## Sus scrofa XP_013854612.1 (four and a half LIM domains protein 3 isoform X1)

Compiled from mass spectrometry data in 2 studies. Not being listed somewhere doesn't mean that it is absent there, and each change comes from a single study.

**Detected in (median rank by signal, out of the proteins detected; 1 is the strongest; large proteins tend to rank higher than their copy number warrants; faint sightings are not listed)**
skeletal muscle: #460 of 2100 (1 study)
triceps brachii muscle: #320 of 950 (1 study)
biceps femoris muscle: #390 of 910 (1 study)

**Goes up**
satellite cells isolated from skeletal muscle of 3-day-old pigs and expanded in culture | differentiated vs proliferating, DMD | 2.5x (n=4)